**RAD59 – DNA repair protein RAD59, Saccharomyces cerevisiae [Q12223]**

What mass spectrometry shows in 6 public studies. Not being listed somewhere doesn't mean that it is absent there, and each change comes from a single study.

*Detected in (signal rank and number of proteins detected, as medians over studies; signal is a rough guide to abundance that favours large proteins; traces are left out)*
• cultured cells  rank 2200 of 3700 (4 studies, 1700 to 2600)

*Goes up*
• nitrogen limitation (C/N 30) vs carbon limitation — Saccharomyces cerevisiae chemostat cultures at dilution rate 0.2 per hour — 1.5-fold (n=2)
• nitrogen limitation (C/N 50) vs carbon limitation — Saccharomyces cerevisiae chemostat cultures at dilution rate 0.2 per hour — 1.8-fold (n=2)
• nitrogen limitation (C/N 115) vs carbon limitation — Saccharomyces cerevisiae chemostat cultures at dilution rate 0.2 per hour — 2-fold (n=2)

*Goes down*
• Zeocin vs untreated, in wild-type cells — chromatin fraction of alpha-factor G1-arrested Saccharomyces cerevisiae cells — 1.5-fold (n=3)
• 2 h glycerol at 37°C vs glucose, wild type — Saccharomyces cerevisiae BY4741 cells — 1.7-fold (n=4)